Staphylococcus aureus SAUSA300_2349 – Formate/nitrite transporter family protein [A0A0H2XGZ3]

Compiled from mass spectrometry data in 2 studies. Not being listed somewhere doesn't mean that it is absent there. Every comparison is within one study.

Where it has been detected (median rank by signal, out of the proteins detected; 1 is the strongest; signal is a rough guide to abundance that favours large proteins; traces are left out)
- cultured cells; rank 1200 of 1900 (1 study)

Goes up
- growth in milk vs growth on BHI, in Staphylococcus aureus JE2 (MRSA) cultures grown on agar: quantified only in Milk (n=5)
- growth in milk vs growth on bovine serum, in Staphylococcus aureus JE2 (MRSA) cultures grown on agar: quantified only in Milk (n=5)

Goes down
- 6 µM L15 (5 h) vs DMSO, in Staphylococcus aureus USA300 Lac (JE2) cells: 1.6× (n=4)